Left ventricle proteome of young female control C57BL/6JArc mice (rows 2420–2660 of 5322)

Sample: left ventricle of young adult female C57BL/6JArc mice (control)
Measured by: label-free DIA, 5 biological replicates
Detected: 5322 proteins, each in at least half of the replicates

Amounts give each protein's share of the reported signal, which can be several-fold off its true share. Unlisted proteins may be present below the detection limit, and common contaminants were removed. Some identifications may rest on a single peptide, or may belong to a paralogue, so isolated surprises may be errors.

| rank | gene name | accession | protein | share (ppm) | found in |
| --- | --- | --- | --- | --- | --- |
| 2420 | Armc10 | Q9D0L7 | Armadillo repeat-containing protein 10 | 18 | 5/5 |
| 2421 | Uqcc1 | Q9CWU6 | Ubiquinol-cytochrome c reductase complex assembly factor 1 | 18 | 5/5 |
| 2422 | Card19 | Q9D1I2 | Caspase recruitment domain-containing protein 19 | 18 | 5/5 |
| 2423 | Ptcd2 | Q8R3K3 | Pentatricopeptide repeat-containing protein 2, mitochondrial | 18 | 5/5 |
| 2424 | Osbpl1a | Q91XL9 | Oxysterol-binding protein-related protein 1 | 18 | 5/5 |
| 2425 | Cep131 | Q62036 | Centrosomal protein of 131 kDa | 18 | 3/5 |
| 2426 | Cdh5 | P55284 | Cadherin-5 | 18 | 5/5 |
| 2427 | Zmpste24 | Q80W54 | CAAX prenyl protease 1 homolog | 18 | 5/5 |
| 2428 | Arl2 | Q9D0J4 | ADP-ribosylation factor-like protein 2 | 18 | 5/5 |
| 2429 | Mob2 | Q8VI63 | MOB kinase activator 2 | 18 | 5/5 |
| 2430 | Mtor | Q9JLN9 | Serine/threonine-protein kinase mTOR | 18 | 5/5 |
| 2431 | Mrps26 | Q80ZS3 | Small ribosomal subunit protein mS26 | 18 | 5/5 |
| 2432 | Ppp1r13l | Q5I1X5 | RelA-associated inhibitor | 18 | 5/5 |
| 2433 | Esyt2 | Q3TZZ7 | Extended synaptotagmin-2 | 18 | 5/5 |
| 2434 | Ube2d1 | P61080 | Ubiquitin-conjugating enzyme E2 D1 | 18 | 5/5 |
| 2435 | Cd34 | Q64314 | Hematopoietic progenitor cell antigen CD34 | 18 | 5/5 |
| 2436 | Lsm12 | Q9D0R8 | Protein LSM12 | 18 | 5/5 |
| 2437 | Tnks1bp1 | P58871 | 182 kDa tankyrase-1-binding protein | 18 | 5/5 |
| 2438 | Uchl5 | Q9WUP7 | Ubiquitin carboxyl-terminal hydrolase isozyme L5 | 18 | 5/5 |
| 2439 | Pet100 | P0DJE0 | Protein PET100 homolog, mitochondrial | 18 | 5/5 |
| 2440 | Igbp1 | Q61249 | Immunoglobulin-binding protein 1 | 18 | 5/5 |
| 2441 | Gdpd1 | Q9CRY7 | Lysophospholipase D GDPD1 | 18 | 5/5 |
| 2442 | Aga | Q64191 | N(4)-(beta-N-acetylglucosaminyl)-L-asparaginase | 18 | 5/5 |
| 2443 | Sbf1 | Q6ZPE2 | Myotubularin-related protein 5 | 18 | 5/5 |
| 2444 | Cul3 | Q9JLV5 | Cullin-3 | 18 | 5/5 |
| 2445 | Lias | Q99M04 | Lipoyl synthase, mitochondrial | 18 | 5/5 |
| 2446 | Otud6b | Q8K2H2 | Deubiquitinase OTUD6B | 18 | 5/5 |
| 2447 | Osgep | Q8BWU5 | tRNA N6-adenosine threonylcarbamoyltransferase | 18 | 5/5 |
| 2448 | Prkab2 | Q6PAM0 | 5'-AMP-activated protein kinase subunit beta-2 | 18 | 5/5 |
| 2449 | Aarsd1 | Q3THG9 | Alanyl-tRNA editing protein Aarsd1 | 18 | 5/5 |
| 2450 | Nek7 | Q9ES74 | Serine/threonine-protein kinase Nek7 | 18 | 5/5 |
| 2451 | Lims2 | Q91XD2 | LIM and senescent cell antigen-like-containing domain protein 2 | 18 | 5/5 |
| 2452 | Xkr5 | Q5GH66 | XK-related protein 5 | 18 | 5/5 |
| 2453 | Actr10 | Q9QZB7 | Actin-related protein 10 | 18 | 5/5 |
| 2454 | Ube2d2 | P62838 | Ubiquitin-conjugating enzyme E2 D2 | 18 | 4/5 |
| 2455 | Tars3 | Q8BLY2 | Threonine--tRNA ligase 2, cytoplasmic | 18 | 5/5 |
| 2456 | Srrt | Q99MR6 | Serrate RNA effector molecule homolog | 18 | 5/5 |
| 2457 | Napg | Q9CWZ7 | Gamma-soluble NSF attachment protein | 18 | 5/5 |
| 2458 | Hgs | Q99LI8 | Hepatocyte growth factor-regulated tyrosine kinase substrate | 18 | 5/5 |
| 2459 | Cacna1c | Q01815 | Voltage-dependent L-type calcium channel subunit alpha-1C | 18 | 5/5 |
| 2460 | Bnip3 | O55003 | BCL2/adenovirus E1B 19 kDa protein-interacting protein 3 | 18 | 5/5 |
| 2461 | Shmt1 | P50431 | Serine hydroxymethyltransferase, cytosolic | 18 | 5/5 |
| 2462 | Uqcc6 | Q8BTC1 | Ubiquinol-cytochrome c reductase complex assembly factor 6 | 18 | 5/5 |
| 2463 | Coa6 | Q8BGD8 | Cytochrome c oxidase assembly factor 6 homolog | 18 | 5/5 |
| 2464 | Snrpa1 | P57784 | U2 small nuclear ribonucleoprotein A' | 18 | 5/5 |
| 2465 | Smurf1 | Q9CUN6 | E3 ubiquitin-protein ligase SMURF1 | 18 | 5/5 |
| 2466 | Klc2 | O88448 | Kinesin light chain 2 | 18 | 5/5 |
| 2467 | Ighv1-62-3/Ighv1-72 | P01754 | Ig heavy chain V region 1-62-3 | 18 | 5/5 |
| 2468 | Frmd4a | Q8BIE6 | FERM domain-containing protein 4A | 18 | 4/5 |
| 2469 | Numa1 | E9Q7G0 | Nuclear mitotic apparatus protein 1 | 18 | 5/5 |
| 2470 | Cul4a | Q3TCH7 | Cullin-4A | 18 | 5/5 |
| 2471 | Fastkd2 | Q922E6 | FAST kinase domain-containing protein 2, mitochondrial | 18 | 5/5 |
| 2472 | Pon3 | Q62087 | Serum paraoxonase/lactonase 3 | 18 | 5/5 |
| 2473 | Emb | P21995 | Embigin | 18 | 5/5 |
| 2474 | Itm2b | O89051 | Integral membrane protein 2B | 18 | 5/5 |
| 2475 | Mrpl55 | Q9CZ83 | Large ribosomal subunit protein mL55 | 18 | 5/5 |
| 2476 | Plxnb2 | B2RXS4 | Plexin-B2 | 18 | 5/5 |
| 2477 | Arl1 | P61211 | ADP-ribosylation factor-like protein 1 | 18 | 5/5 |
| 2478 | Tmem30a | Q8VEK0 | Cell cycle control protein 50A | 18 | 5/5 |
| 2479 | Smpd1 | Q04519 | Sphingomyelin phosphodiesterase | 18 | 5/5 |
| 2480 | Ceacam1 | P31809 | Cell adhesion molecule CEACAM1 | 17 | 5/5 |
| 2481 | Snx27 | Q3UHD6 | Sorting nexin-27 | 17 | 5/5 |
| 2482 | Dcaf7 | P61963 | DDB1- and CUL4-associated factor 7 | 17 | 5/5 |
| 2483 | Erap1 | Q9EQH2 | Endoplasmic reticulum aminopeptidase 1 | 17 | 5/5 |
| 2484 | Nt5c1a | A3KFX0 | Cytosolic 5'-nucleotidase 1A | 17 | 5/5 |
| 2485 | Igkv6-17 | P01633 | Immunoglobulin kappa chain variable 6-17 | 17 | 4/5 |
| 2486 | Tra2a | Q6PFR5 | Transformer-2 protein homolog alpha | 17 | 5/5 |
| 2487 | Abcb1a | P21447 | ATP-dependent translocase ABCB1 | 17 | 5/5 |
| 2488 | Emc3 | Q99KI3 | ER membrane protein complex subunit 3 | 17 | 5/5 |
| 2489 | Alg10b | Q3UGP8 | Dol-P-Glc:Glc(2)Man(9)GlcNAc(2)-PP-Dol alpha-1,2-glucosyltransferase | 17 | 5/5 |
| 2490 | Tapt1 | Q4VBD2 | Transmembrane anterior posterior transformation protein 1 | 17 | 5/5 |
| 2491 | Atp6v1f | Q9D1K2 | V-type proton ATPase subunit F | 17 | 5/5 |
| 2492 | Foxred1 | Q3TQB2 | FAD-dependent oxidoreductase domain-containing protein 1 | 17 | 5/5 |
| 2493 | Flii | Q9JJ28 | Protein flightless-1 homolog | 17 | 5/5 |
| 2494 | Col6a6 | Q8C6K9 | Collagen alpha-6(VI) chain | 17 | 5/5 |
| 2495 | Arpc1b | Q9WV32 | Actin-related protein 2/3 complex subunit 1B | 17 | 5/5 |
| 2496 | Thtpa | Q8JZL3 | Thiamine-triphosphatase | 17 | 5/5 |
| 2497 | Mlf1 | Q9QWV4 | Myeloid leukemia factor 1 | 17 | 5/5 |
| 2498 | Inmt | P40936 | Indolethylamine N-methyltransferase | 17 | 5/5 |
| 2499 | Plcd1 | Q8R3B1 | 1-phosphatidylinositol 4,5-bisphosphate phosphodiesterase delta-1 | 17 | 5/5 |
| 2500 | Tubb6 | Q922F4 | Tubulin beta-6 chain | 17 | 5/5 |
| 2501 | Acss2 | Q9QXG4 | Acetyl-coenzyme A synthetase, cytoplasmic | 17 | 5/5 |
| 2502 | Hspbp1 | Q99P31 | Hsp70-binding protein 1 | 17 | 5/5 |
| 2503 | Coro7 | Q9D2V7 | Coronin-7 | 17 | 5/5 |
| 2504 | Aldh1l2 | Q8K009 | Mitochondrial 10-formyltetrahydrofolate dehydrogenase | 17 | 5/5 |
| 2505 | Vasp | P70460 | Vasodilator-stimulated phosphoprotein | 17 | 5/5 |
| 2506 | Wipi2 | Q80W47 | WD repeat domain phosphoinositide-interacting protein 2 | 17 | 5/5 |
| 2507 | Hacd2 | Q9D3B1 | Very-long-chain (3R)-3-hydroxyacyl-CoA dehydratase 2 | 17 | 5/5 |
| 2508 | Fv1 | P70213 | Friend virus susceptibility protein 1 | 17 | 5/5 |
| 2509 | Pkig | O70139 | cAMP-dependent protein kinase inhibitor gamma | 17 | 5/5 |
| 2510 | Epdr1 | Q99M71 | Mammalian ependymin-related protein 1 | 17 | 5/5 |
| 2511 | Ppp3r1 | Q63810 | Calcineurin subunit B type 1 | 17 | 5/5 |
| 2512 | Tsr1 | Q5SWD9 | Pre-rRNA-processing protein TSR1 homolog | 17 | 5/5 |
| 2513 | Gmppa | Q922H4 | Mannose-1-phosphate guanylyltransferase regulatory subunit alpha | 17 | 5/5 |
| 2514 | Tacc2 | Q9JJG0 | Transforming acidic coiled-coil-containing protein 2 | 17 | 5/5 |
| 2515 | Ap3b1 | Q9Z1T1 | AP-3 complex subunit beta-1 | 17 | 5/5 |
| 2516 | Nck1 | Q99M51 | SH2/SH3 adapter protein Nck1 | 17 | 5/5 |
| 2517 | Itpr2 | Q9Z329 | Inositol 1,4,5-trisphosphate-gated calcium channel ITPR2 | 17 | 4/5 |
| 2518 | Afm | O89020 | Afamin | 17 | 5/5 |
| 2519 | Uros | P51163 | Uroporphyrinogen-III synthase | 17 | 5/5 |
| 2520 | Cbx3 | P23198 | Chromobox protein homolog 3 | 17 | 5/5 |
| 2521 | Eif4e3 | Q9DBB5 | Eukaryotic translation initiation factor 4E type 3 | 17 | 5/5 |
| 2522 | Coro1a | O89053 | Coronin-1A | 17 | 5/5 |
| 2523 | Gpam | Q61586 | Glycerol-3-phosphate acyltransferase 1, mitochondrial | 17 | 5/5 |
| 2524 | Cacybp | Q9CXW3 | Calcyclin-binding protein | 17 | 5/5 |
| 2525 | Aqp7 | O54794 | Aquaporin-7 | 17 | 5/5 |
| 2526 | Trim29 | Q8R2Q0 | Tripartite motif-containing protein 29 | 17 | 5/5 |
| 2527 | Dcxr | Q91X52 | L-xylulose reductase | 17 | 5/5 |
| 2528 | Ythdf3 | Q8BYK6 | YTH domain-containing family protein 3 | 17 | 5/5 |
| 2529 | Cmas | Q99KK2 | N-acylneuraminate cytidylyltransferase | 17 | 5/5 |
| 2530 | Chordc1 | Q9D1P4 | Cysteine and histidine-rich domain-containing protein 1 | 17 | 5/5 |
| 2531 | Rraga | Q80X95 | Ras-related GTP-binding protein A | 17 | 5/5 |
| 2532 | Cpn2 | Q9DBB9 | Carboxypeptidase N subunit 2 | 17 | 5/5 |
| 2533 | Q91V76 | Q91V76 | Ester hydrolase C11orf54 homolog | 17 | 5/5 |
| 2534 | Vamp5 | Q9Z2P8 | Vesicle-associated membrane protein 5 | 17 | 5/5 |
| 2535 | Drg1 | P32233 | Developmentally-regulated GTP-binding protein 1 | 17 | 5/5 |
| 2536 | Ppp6c | Q9CQR6 | Serine/threonine-protein phosphatase 6 catalytic subunit | 17 | 5/5 |
| 2537 | Rbm3 | O89086 | RNA-binding protein 3 | 17 | 5/5 |
| 2538 | Rabggtb | P53612 | Geranylgeranyl transferase type-2 subunit beta | 17 | 5/5 |
| 2539 | U2af1 | Q9D883 | Splicing factor U2AF 35 kDa subunit | 17 | 5/5 |
| 2540 | Ddah1 | Q9CWS0 | N(G),N(G)-dimethylarginine dimethylaminohydrolase 1 | 17 | 5/5 |
| 2541 | Lrrc47 | Q505F5 | Leucine-rich repeat-containing protein 47 | 17 | 5/5 |
| 2542 | Hkdc1 | Q91W97 | Hexokinase HKDC1 | 17 | 5/5 |
| 2543 | Cystm1 | Q8K353 | Cysteine-rich and transmembrane domain-containing protein 1 | 17 | 4/5 |
| 2544 | Golga4 | Q91VW5 | Golgin subfamily A member 4 | 17 | 5/5 |
| 2545 | Dmpk | P54265 | Myotonin-protein kinase | 17 | 5/5 |
| 2546 | Mlec | Q6ZQI3 | Malectin | 17 | 5/5 |
| 2547 | Atp6v0d1 | P51863 | V-type proton ATPase subunit d 1 | 17 | 5/5 |
| 2548 | Hmgcs2 | P54869 | Hydroxymethylglutaryl-CoA synthase, mitochondrial | 17 | 5/5 |
| 2549 | Glrx2 | Q923X4 | Glutaredoxin-2, mitochondrial | 17 | 5/5 |
| 2550 | Ppp2r5e | Q61151 | Serine/threonine-protein phosphatase 2A 56 kDa regulatory subunit epsilon isoform | 17 | 5/5 |
| 2551 | Agps | Q8C0I1 | Alkyldihydroxyacetonephosphate synthase, peroxisomal | 17 | 5/5 |
| 2552 | Derl1 | Q99J56 | Derlin-1 | 17 | 5/5 |
| 2553 | Ap1m1 | P35585 | AP-1 complex subunit mu-1 | 17 | 5/5 |
| 2554 | Abcb11 | Q9QY30 | Bile salt export pump | 16 | 5/5 |
| 2555 | Rab11fip5 | Q8R361 | Rab11 family-interacting protein 5 | 16 | 5/5 |
| 2556 | Cope | O89079 | Coatomer subunit epsilon | 16 | 5/5 |
| 2557 | Prpsap1 | Q9D0M1 | Phosphoribosyl pyrophosphate synthase-associated protein 1 | 16 | 5/5 |
| 2558 | Fyn | P39688 | Tyrosine-protein kinase Fyn | 16 | 5/5 |
| 2559 | Gpsm1 | Q6IR34 | G-protein-signaling modulator 1 | 16 | 5/5 |
| 2560 | Gpt2 | Q8BGT5 | Alanine aminotransferase 2 | 16 | 5/5 |
| 2561 | Dcps | Q9DAR7 | m7GpppX diphosphatase | 16 | 5/5 |
| 2562 | Usp7 | Q6A4J8 | Ubiquitin carboxyl-terminal hydrolase 7 | 16 | 5/5 |
| 2563 | Clasp2 | Q8BRT1 | CLIP-associating protein 2 | 16 | 5/5 |
| 2564 | Sar1a | P36536 | Small COPII coat GTPase SAR1A | 16 | 5/5 |
| 2565 | Trmu | Q9DAT5 | Mitochondrial tRNA-specific 2-thiouridylase 1 | 16 | 5/5 |
| 2566 | Fdps | Q920E5 | Farnesyl pyrophosphate synthase | 16 | 5/5 |
| 2567 | Cnn1 | Q08091 | Calponin-1 | 16 | 5/5 |
| 2568 | Hectd1 | Q69ZR2 | E3 ubiquitin-protein ligase HECTD1 | 16 | 5/5 |
| 2569 | Igfbp7 | Q61581 | Insulin-like growth factor-binding protein 7 | 16 | 5/5 |
| 2570 | Nup188 | Q6ZQH8 | Nucleoporin NUP188 | 16 | 5/5 |
| 2571 | Lyplal1 | Q3UFF7 | Lysophospholipase-like protein 1 | 16 | 4/5 |
| 2572 | Lamtor1 | Q9CQ22 | Ragulator complex protein LAMTOR1 | 16 | 5/5 |
| 2573 | Plekha6 | Q7TQG1 | Pleckstrin homology domain-containing family A member 6 | 16 | 5/5 |
| 2574 | Pycard | Q9EPB4 | Apoptosis-associated speck-like protein containing a CARD | 16 | 5/5 |
| 2575 | Smc1a | Q9CU62 | Structural maintenance of chromosomes protein 1A | 16 | 5/5 |
| 2576 | Cox16 | Q9CR63 | Cytochrome c oxidase assembly protein COX16 homolog, mitochondrial | 16 | 5/5 |
| 2577 | Itih3 | Q61704 | Inter-alpha-trypsin inhibitor heavy chain H3 | 16 | 5/5 |
| 2578 | Pex11b | Q9Z210 | Peroxisomal membrane protein 11B | 16 | 5/5 |
| 2579 | Lyrm2 | Q8R033 | LYR motif-containing protein 2 | 16 | 5/5 |
| 2580 | Diaph1 | O08808 | Protein diaphanous homolog 1 | 16 | 5/5 |
| 2581 | Smarcb1 | Q9Z0H3 | SWI/SNF-related matrix-associated actin-dependent regulator of chromatin subfamily B member 1 | 16 | 5/5 |
| 2582 | H1-1 | P43275 | Histone H1.1 | 16 | 4/5 |
| 2583 | Usp15 | Q8R5H1 | Ubiquitin carboxyl-terminal hydrolase 15 | 16 | 5/5 |
| 2584 | Mrps12 | O35680 | Small ribosomal subunit protein uS12m | 16 | 5/5 |
| 2585 | Btnl9 | Q8BJE2 | Butyrophilin-like protein 9 | 16 | 5/5 |
| 2586 | Actl6a | Q9Z2N8 | Actin-like protein 6A | 16 | 5/5 |
| 2587 | Adprs | Q8CG72 | ADP-ribosylhydrolase ARH3 | 16 | 5/5 |
| 2588 | Prorsd1 | Q9D820 | Prolyl-tRNA synthetase associated domain-containing protein 1 | 16 | 5/5 |
| 2589 | Lipe | P54310 | Hormone-sensitive lipase | 16 | 5/5 |
| 2590 | Urod | P70697 | Uroporphyrinogen decarboxylase | 16 | 5/5 |
| 2591 | TCAIM | Q66JZ4 | T-cell activation inhibitor, mitochondrial | 16 | 5/5 |
| 2592 | Mapk12 | O08911 | Mitogen-activated protein kinase 12 | 16 | 5/5 |
| 2593 | Metap1d | Q9CPW9 | Methionine aminopeptidase 1D, mitochondrial | 16 | 5/5 |
| 2594 | Prkg1 | P0C605 | cGMP-dependent protein kinase 1 | 16 | 5/5 |
| 2595 | Pcnp | Q6P8I4 | PEST proteolytic signal-containing nuclear protein | 16 | 5/5 |
| 2596 | Kif1c | O35071 | Kinesin-like protein KIF1C | 16 | 5/5 |
| 2597 | Sec16a | E9QAT4 | Protein transport protein Sec16A | 16 | 5/5 |
| 2598 | Mapk15 | Q80Y86 | Mitogen-activated protein kinase 15 | 16 | 3/5 |
| 2599 | Stt3b | Q3TDQ1 | Dolichyl-diphosphooligosaccharide--protein glycosyltransferase subunit STT3B | 16 | 5/5 |
| 2600 | Ilf2 | Q9CXY6 | Interleukin enhancer-binding factor 2 | 16 | 5/5 |
| 2601 | Miga2 | Q8BK03 | Mitoguardin 2 | 16 | 5/5 |
| 2602 | Sh3kbp1 | Q8R550 | SH3 domain-containing kinase-binding protein 1 | 16 | 5/5 |
| 2603 | Ncstn | P57716 | Nicastrin | 16 | 5/5 |
| 2604 | Sdhaf2 | Q8C6I2 | Succinate dehydrogenase assembly factor 2, mitochondrial | 16 | 5/5 |
| 2605 | Nptn | P97300 | Neuroplastin | 16 | 5/5 |
| 2606 | Anpep | P97449 | Aminopeptidase N | 16 | 5/5 |
| 2607 | Rheb | Q921J2 | GTP-binding protein Rheb | 16 | 5/5 |
| 2608 | Gnai3 | Q9DC51 | Guanine nucleotide-binding protein G(i) subunit alpha-3 | 16 | 5/5 |
| 2609 | Pggt1b | Q8BUY9 | Geranylgeranyl transferase type-1 subunit beta | 16 | 5/5 |
| 2610 | Manba | Q8K2I4 | Beta-mannosidase | 16 | 5/5 |
| 2611 | Map2k2 | Q63932 | Dual specificity mitogen-activated protein kinase kinase 2 | 16 | 5/5 |
| 2612 | Fhl3 | Q9R059 | Four and a half LIM domains protein 3 | 16 | 5/5 |
| 2613 | Mmrn2 | A6H6E2 | Multimerin-2 | 16 | 5/5 |
| 2614 | Pecr | Q99MZ7 | Peroxisomal trans-2-enoyl-CoA reductase | 16 | 5/5 |
| 2615 | Nln | Q91YP2 | Neurolysin, mitochondrial | 16 | 5/5 |
| 2616 | Espn | Q9ET47 | Espin | 16 | 5/5 |
| 2617 | Map1s | Q8C052 | Microtubule-associated protein 1S | 16 | 5/5 |
| 2618 | Pex14 | Q9R0A0 | Peroxisomal membrane protein PEX14 | 16 | 5/5 |
| 2619 | Tcp11l2 | Q8K1H7 | T-complex protein 11-like protein 2 | 16 | 5/5 |
| 2620 | Sec13 | Q9D1M0 | Protein SEC13 homolog | 16 | 5/5 |
| 2621 | Sap18 | O55128 | Histone deacetylase complex subunit SAP18 | 16 | 5/5 |
| 2622 | Tatdn1 | Q6P8M1 | Deoxyribonuclease TATDN1 | 16 | 5/5 |
| 2623 | Mia3 | Q8BI84 | Transport and Golgi organization protein 1 homolog | 16 | 5/5 |
| 2624 | Ass1 | P16460 | Argininosuccinate synthase | 16 | 5/5 |
| 2625 | Aars2 | Q14CH7 | Alanine--tRNA ligase, mitochondrial | 16 | 5/5 |
| 2626 | Ubap2l | Q80X50 | Ubiquitin-associated protein 2-like | 16 | 5/5 |
| 2627 | Pcp4l1 | Q6W8Q3 | Purkinje cell protein 4-like protein 1 | 16 | 5/5 |
| 2628 | Ubl4a | P21126 | Ubiquitin-like protein 4A | 16 | 5/5 |
| 2629 | Dnajc30 | P59041 | DnaJ homolog subfamily C member 30, mitochondrial | 16 | 5/5 |
| 2630 | Mul1 | Q8VCM5 | Mitochondrial ubiquitin ligase activator of NFKB 1 | 16 | 5/5 |
| 2631 | Sec23ip | Q6NZC7 | SEC23-interacting protein | 15 | 5/5 |
| 2632 | Cps1 | Q8C196 | Carbamoyl-phosphate synthase [ammonia], mitochondrial | 15 | 5/5 |
| 2633 | Chchd1 | Q9CQA6 | Small ribosomal subunit protein mS37 | 15 | 5/5 |
| 2634 | Tefm | Q5SSK3 | Transcription elongation factor, mitochondrial | 15 | 5/5 |
| 2635 | Tcof1 | O08784 | Treacle protein | 15 | 5/5 |
| 2636 | Pds5a | Q6A026 | Sister chromatid cohesion protein PDS5 homolog A | 15 | 5/5 |
| 2637 | Chmp1b1 | Q99LU0 | Charged multivesicular body protein 1B1 | 15 | 5/5 |
| 2638 | Rnf123 | Q5XPI3 | E3 ubiquitin-protein ligase RNF123 | 15 | 5/5 |
| 2639 | Skt | A2AQ25 | Sickle tail protein | 15 | 5/5 |
| 2640 | Tspo | P50637 | Translocator protein | 15 | 5/5 |
| 2641 | Fars2 | Q99M01 | Phenylalanine--tRNA ligase, mitochondrial | 15 | 5/5 |
| 2642 | Larp1 | Q6ZQ58 | La-related protein 1 | 15 | 5/5 |
| 2643 | Ttll12 | Q3UDE2 | Tubulin--tyrosine ligase-like protein 12 | 15 | 5/5 |
| 2644 | Celf1 | P28659 | CUGBP Elav-like family member 1 | 15 | 5/5 |
| 2645 | Cc2d1a | Q8K1A6 | Coiled-coil and C2 domain-containing protein 1A | 15 | 5/5 |
| 2646 | Hm13 | Q9D8V0 | Signal peptide peptidase | 15 | 5/5 |
| 2647 | Dpm1 | O70152 | Dolichol-phosphate mannosyltransferase subunit 1 | 15 | 5/5 |
| 2648 | Snrpa | Q62189 | U1 small nuclear ribonucleoprotein A | 15 | 5/5 |
| 2649 | Btf3 | Q64152 | Transcription factor BTF3 | 15 | 5/5 |
| 2650 | Atxn10 | P28658 | Ataxin-10 | 15 | 5/5 |
| 2651 | Gapvd1 | Q6PAR5 | GTPase-activating protein and VPS9 domain-containing protein 1 | 15 | 5/5 |
| 2652 | Ppfibp1 | Q8C8U0 | Liprin-beta-1 | 15 | 5/5 |
| 2653 | Scrn1 | Q9CZC8 | Secernin-1 | 15 | 5/5 |
| 2654 | Klkb1 | P26262 | Plasma kallikrein | 15 | 5/5 |
| 2655 | Ifitm3 | Q9CQW9 | Interferon-induced transmembrane protein 3 | 15 | 5/5 |
| 2656 | Hnrnpdl | Q9Z130 | Heterogeneous nuclear ribonucleoprotein D-like | 15 | 5/5 |
| 2657 | Lsm7 | Q9CQQ8 | U6 snRNA-associated Sm-like protein LSm7 | 15 | 5/5 |
| 2658 | Dusp23 | Q6NT99 | Dual specificity protein phosphatase 23 | 15 | 5/5 |
| 2659 | Bicd2 | Q921C5 | Protein bicaudal D homolog 2 | 15 | 5/5 |
| 2660 | Tacc1 | Q6Y685 | Transforming acidic coiled-coil-containing protein 1 | 15 | 5/5 |